## Gallus gallus ACAA2 (Uncharacterized protein)

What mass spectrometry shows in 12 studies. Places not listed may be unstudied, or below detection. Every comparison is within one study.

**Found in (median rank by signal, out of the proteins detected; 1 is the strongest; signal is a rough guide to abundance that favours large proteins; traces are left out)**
liver [no. 92 of 3300 (2 studies, 65 to 120)]
chondrogenic micromass culture [no. 290 of 5900 (1 study)]
skeletal muscle [no. 210 of 1000 (1 study)]
embryonic fibroblasts [no. 320 of 2300 (1 study)]
brain [no. 630 of 6300 (1 study)]
bursa of Fabricius (Gallus gallus with Reticuloendotheliosis virus) [no. 670 of 5600 (1 study)]
DT40 cells [no. 740 of 5100 (2 studies, 430 to 1000)]
breast muscle [no. 260 of 400 (1 study)]
midbrain [no. 1000 of 5800 (1 study)]

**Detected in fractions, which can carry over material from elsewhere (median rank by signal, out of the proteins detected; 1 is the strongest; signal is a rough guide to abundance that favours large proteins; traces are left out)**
pectoralis major muscle, sarcoplasmic reticulum [no. 250 of 1700 (1 study)]

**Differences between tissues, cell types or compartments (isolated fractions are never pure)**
migrasomes (trypsin) vs cell body [Gallus gallus embryo cells]: 2.3-fold higher (n=2)